Histone-lysine N-methyltransferase SUVR5 (SUVR5) in Arabidopsis thaliana [O64827]

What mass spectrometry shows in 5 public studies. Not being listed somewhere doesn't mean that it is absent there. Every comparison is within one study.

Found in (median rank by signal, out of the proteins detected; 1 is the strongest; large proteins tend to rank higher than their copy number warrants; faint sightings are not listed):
root [rank 3000 of 6400 (2 studies, 2800 to 3200)]

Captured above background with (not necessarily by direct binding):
anti-FLAG immunoprecipitates from crosslinked nuclei of Arabidopsis thaliana seedlings; VRN1-FLAG line #24 IP vs IP in wild type without the transgene: 7.5x (n=2)
anti-FLAG immunoprecipitates from crosslinked nuclei of Arabidopsis thaliana seedlings; VRN1-FLAG line #37 IP vs IP in wild type without the transgene: 7.4x (n=2)
biotin-labelled streptavidin pull-downs from transgenic Arabidopsis thaliana seedlings expressing nuclear TurboID-YFP; histone H2B-TurboID pull-down vs nuclear TurboID-YFP control: 3.5x (n=3)
GFP-trap pull-downs from nuclei of Arabidopsis thaliana shoot tissue; CHR4 pull-down vs YFP alone: 2.9x (n=3)